Title: Homo sapiens Glypican-5 (GPC5)

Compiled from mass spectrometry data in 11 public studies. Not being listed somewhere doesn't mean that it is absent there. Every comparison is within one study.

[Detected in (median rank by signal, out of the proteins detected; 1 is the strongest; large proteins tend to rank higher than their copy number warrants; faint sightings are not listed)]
• midbrain organoids | #2500 of 6300 (1 study)
• cerebral cortex | #3000 of 6100 (2 studies, 2700 to 3200)
• prefrontal cortex | #4300 of 8500 (1 study)
• hippocampus | #3400 of 5300 (1 study)
• white matter | #4200 of 6900 (1 study)
• hippocampal graft (Homo sapiens with Mus musculus) | #4700 of 7600 (1 study)
• cancer cell lines | #4900 of 7300 (1 study)

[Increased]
• Alzheimer's disease vs age-matched controls [angular gyrus of human brain, sarkosyl-insoluble fraction]: 7x (n=3)
• early-onset Alzheimer's disease vs age-matched cognitively unimpaired younger controls [post-mortem middle temporal lobe grey matter from human donors]: 1.6x (n=11)

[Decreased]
• development group (neonates and infants) vs children and adults [brain microvessels isolated from post-mortem human cortex]: 2.3x (n=10)